== Protein content of extracellular vesicles from Granulicatella adiacens broth cultures ==

Granulicatella adiacens is a Gram-positive coccus of the normal oral flora that can cause infective endocarditis after entering the bloodstream. The reference strain was grown in pyridoxal-supplemented broth. Vesicles were collected from the cell-free culture supernatant by filtration through a 0.22 µm filter and ultracentrifugation, then digested and identified by tandem mass spectrometry.

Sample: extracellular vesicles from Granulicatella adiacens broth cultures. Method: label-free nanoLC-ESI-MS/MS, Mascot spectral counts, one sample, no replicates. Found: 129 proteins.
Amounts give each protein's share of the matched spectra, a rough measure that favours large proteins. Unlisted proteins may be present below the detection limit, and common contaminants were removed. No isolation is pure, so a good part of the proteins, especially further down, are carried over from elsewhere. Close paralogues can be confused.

1. WP_005607328.1 (oligopeptide ABC transporter substrate-binding protein) — 3.7%
2. WP_005607266.1 (chaperonin GroEL) — 2.8%
3. WP_005606562.1 (CHAP domain-containing protein) — 2.4%
4. WP_005607132.1 (phosphopyruvate hydratase) — 2.3%
5. WP_049554342.1 (oligopeptide ABC transporter substrate-binding protein [unclassified Granulicatella]) — 2.3%
6. WP_005607139.1 (type I glyceraldehyde-3-phosphate dehydrogenase) — 2.3%
7. WP_049554530.1 (type I glyceraldehyde-3-phosphate dehydrogenase [unclassified Granulicatella]) — 2.2%
8. WP_005607135.1 (triose-phosphate isomerase) — 2.1%
9. RKW29750.1 (phosphopyruvate hydratase) — 2.1%
10. ADO16484.1 (GroEL, partial) — 2%
11. WP_070437748.1 (oligopeptide ABC transporter substrate-binding protein [unclassified Granulicatella]) — 2%
12. ADO16490.1 (GroEL, partial) — 1.9%
13. WP_070436877.1 (CHAP domain-containing protein) — 1.7%
14. WP_005606841.1 (glucose-6-phosphate isomerase) — 1.6%
15. ADO16494.1 (GroEL, partial) — 1.5%
16. WP_049554532.1 (triose-phosphate isomerase [unclassified Granulicatella]) — 1.4%
17. WP_005606663.1 (extracellular solute-binding protein) — 1.3%
18. AAM88532.1 (Cpn60, partial) — 1.3%
19. WP_005606180.1 (extracellular solute-binding protein) — 1.2%
20. WP_006703955.1 (type I glyceraldehyde-3-phosphate dehydrogenase) — 1.2%
21. RKW28417.1 (oligopeptide ABC transporter substrate-binding protein, partial) — 1.2%
22. WP_005607047.1 (C1 family peptidase) — 1.2%
23. WP_049555739.1 (glucose-6-phosphate isomerase [unclassified Granulicatella]) — 1.2%
24. WP_070437354.1 (C1 family peptidase) — 1.2%
25. RKW27198.1 (NADH oxidase) — 1.2%
26. WP_005605501.1 (elongation factor Ts) — 1.2%
27. WP_005606451.1 (tagatose-bisphosphate aldolase) — 1.1%
28. WP_135125474.1 (phosphopyruvate hydratase) — 1%
29. RKW27215.1 (phospho-sugar mutase) — 1%
30. WP_005606196.1 (DNA starvation/stationary phase protection protein) — 1%
31. WP_005605525.1 (molecular chaperone DnaK) — 1%
32. WP_049554861.1 (extracellular solute-binding protein [unclassified Granulicatella]) — 1%
33. WP_005605418.1 (lactate dehydrogenase) — 0.98%
34. WP_005607062.1 (M3 family oligoendopeptidase) — 0.98%
35. WP_070445202.1 (elongation factor Ts) — 0.98%
36. WP_005607487.1 (elongation factor Tu) — 0.92%
37. WP_089746279.1 (chaperonin GroEL) — 0.92%
38. AAM88524.1 (Cpn60, partial) — 0.86%
39. WP_070438026.1 (glucose-6-phosphate isomerase) — 0.86%
40. WP_049555334.1 (phospho-sugar mutase [unclassified Granulicatella]) — 0.86%
41. WP_070444617.1 (FAD-dependent oxidoreductase) — 0.8%
42. EEW37245.1 (phosphoglycerate kinase) — 0.8%
43. WP_005606636.1 (glutamyl aminopeptidase) — 0.8%
44. WP_049555422.1 (elongation factor Ts [unclassified Granulicatella]) — 0.8%
45. RKW26844.1 (pyruvate kinase) — 0.73%
46. RKW27434.1 (glucose-6-phosphate isomerase) — 0.73%
47. WP_005607427.1 (aminopeptidase) — 0.73%
48. WP_005606823.1 (phosphoenolpyruvate--protein phosphotransferase) — 0.73%
49. WP_005605283.1 (beta-ketoacyl-ACP synthase II) — 0.67%
50. WP_006702337.1 (glucose-6-phosphate isomerase) — 0.67%
51. WP_070437463.1 (tagatose-bisphosphate aldolase) — 0.67%
52. RKW27460.1 (aminopeptidase, partial) — 0.61%
53. WP_135125482.1 (type I glyceraldehyde-3-phosphate dehydrogenase) — 0.61%
54. WP_005607201.1 (carbohydrate ABC transporter substrate-binding protein) — 0.61%
55. WP_006703605.1 (elongation factor Tu) — 0.61%
56. WP_070438039.1 (phosphoenolpyruvate--protein phosphotransferase) — 0.61%
57. RKW28139.1 (oligopeptide ABC transporter substrate-binding protein, partial) — 0.61%
58. EEW36428.1 (hypothetical protein) — 0.61%
59. WP_006702918.1 (FAD-dependent oxidoreductase) — 0.55%
60. WP_049555686.1 (tagatose-bisphosphate aldolase [unclassified Granulicatella]) — 0.55%
61. WP_005606105.1 (SDR family oxidoreductase) — 0.55%
62. WP_089746677.1 (type I glyceraldehyde-3-phosphate dehydrogenase) — 0.55%
63. WP_049554626.1 (beta-ketoacyl-ACP synthase II [unclassified Granulicatella]) — 0.55%
64. WP_070443690.1 (tagatose-bisphosphate aldolase) — 0.55%
65. WP_049554482.1 (carbohydrate ABC transporter substrate-binding protein [unclassified Granulicatella]) — 0.55%
66. WP_005605130.1 (transketolase) — 0.55%
67. AAF17309.1 (putative elongation factor Tu, partial) — 0.49%
68. RKW29747.1 (phosphoglycerate kinase, partial) — 0.49%
69. RKW29380.1 (oligoendopeptidase F) — 0.49%
70. AAM88527.1 (Cpn60, partial) — 0.49%
71. WP_005605180.1 (oligoendopeptidase F) — 0.49%
72. WP_005607854.1 (citrate lyase subunit alpha) — 0.49%
73. WP_089745830.1 (elongation factor Ts) — 0.49%
74. WP_049555904.1 (M3 family oligoendopeptidase [unclassified Granulicatella]) — 0.49%
75. WP_005605924.1 (S9 family peptidase) — 0.49%
76. RKW29377.1 (toxic anion resistance protein) — 0.49%
77. RKW26694.1 (M42 family peptidase) — 0.43%
78. WP_005605703.1 (HU family DNA-binding protein) — 0.43%
79. WP_049555338.1 (aminopeptidase [unclassified Granulicatella]) — 0.43%
80. RKW25768.1 (alpha-ketoacid dehydrogenase subunit beta) — 0.43%
81. WP_005605696.1 (hypothetical protein) — 0.43%
82. QDC27004.1 (translation elongation factor Tu, partial) — 0.43%
83. WP_006703660.1 (SDR family oxidoreductase) — 0.43%
84. WP_005605890.1 (NAD-dependent malic enzyme) — 0.43%
85. EEW36863.1 (peptidase, C69 family) — 0.43%
86. RKW26003.1 (elongation factor Tu, partial) — 0.43%
87. RKW27282.1 (NADP-dependent phosphogluconate dehydrogenase) — 0.43%
88. WP_135124086.1 (chaperonin GroEL) — 0.43%
89. RKW25807.1 (aminopeptidase) — 0.43%
90. RKW27711.1 (molecular chaperone DnaK, partial) — 0.43%
91. WP_049555655.1 (nickel-dependent lactate racemase [unclassified Granulicatella]) — 0.43%
92. WP_005605012.1 (V-type ATP synthase subunit A) — 0.43%
93. WP_163546736.1 (type I glyceraldehyde-3-phosphate dehydrogenase) — 0.37%
94. WP_005605278.1 (acyl carrier protein) — 0.37%
95. RKW28274.1 (V-type ATP synthase subunit A) — 0.37%
96. RKW25989.1 (foldase) — 0.37%
97. WP_005607816.1 (50S ribosomal protein L11) — 0.37%
98. WP_005605221.1 (pyruvate dehydrogenase (acetyl-transferring) E1 component subunit alpha) — 0.37%
99. WP_005606514.1 (peptide ABC transporter substrate-binding protein) — 0.37%
100. WP_005607810.1 (50S ribosomal protein L10) — 0.37%
101. WP_005605225.1 (dihydrolipoyl dehydrogenase) — 0.37%
102. RKW29833.1 (flavocytochrome c) — 0.37%
103. WP_049554834.1 (SDR family oxidoreductase [unclassified Granulicatella]) — 0.31%
104. WP_070436850.1 (oligoendopeptidase F) — 0.31%
105. RKW25620.1 (tagatose-bisphosphate aldolase, partial) — 0.31%
106. RKW29980.1 (30S ribosomal protein S20) — 0.31%
107. WP_005606772.1 (phenylalanine--tRNA ligase subunit beta) — 0.31%
108. RKW28639.1 (dihydrolipoyl dehydrogenase) — 0.31%
109. WP_005607807.1 (50S ribosomal protein L7/L12) — 0.31%
110. EEW38042.1 (Creatinase) — 0.31%
111. EEW37040.1 (malic enzyme, NAD binding domain protein) — 0.24%
112. EEW37447.1 (thioredoxin) — 0.24%
113. WP_006703256.1 (50S ribosomal protein L7/L12) — 0.24%
114. WP_049554493.1 (C69 family dipeptidase [unclassified Granulicatella]) — 0.24%
115. WP_005605745.1 (phosphate acetyltransferase) — 0.24%
116. RKW29900.1 (phosphoenolpyruvate--protein phosphotransferase) — 0.24%
117. WP_005605626.1 (adenine phosphoribosyltransferase) — 0.24%
118. WP_005607398.1 (metal ABC transporter substrate-binding protein) — 0.24%
119. WP_070444060.1 (aminopeptidase P family protein) — 0.24%
120. RKW25792.1 (acetate kinase, partial) — 0.24%
121. RKW29614.1 (2-C-methyl-D-erythritol 4-phosphate cytidylyltransferase) — 0.18%
122. WP_005604991.1 (HD domain-containing protein) — 0.18%
123. RKW28818.1 (phosphonate ABC transporter substrate-binding protein) — 0.18%
124. WP_006702449.1 (pyruvate dehydrogenase (acetyl-transferring) E1 component subunit alpha) — 0.18%
125. EEW37660.1 (putative dihydrodipicolinate reductase domain protein) — 0.18%
126. WP_005605729.1 (6-phosphofructokinase) — 0.18%
127. WP_135123641.1 (molecular chaperone DnaK) — 0.18%
128. WP_135124528.1 (elongation factor Tu) — 0.18%
129. RKW27467.1 (ATP-binding cassette domain-containing protein) — 0.18%

Substrate-binding lipoproteins of oligopeptide ABC transporters, CHAP-domain cell-wall hydrolases and chaperonin GroEL are joined near the top by glycolytic enzymes such as enolase, glyceraldehyde-3-phosphate dehydrogenase and triose-phosphate isomerase. These cytoplasmic enzymes are often reported in Gram-positive vesicles and have known moonlighting roles on the bacterial surface. Because identifications were matched against sequences from many bacteria, the same protein often appears several times under accessions from related Granulicatella strains or species, which splits its spectral counts across entries. Values are each protein's share of all spectral counts in a single pooled vesicle preparation, not absolute amounts.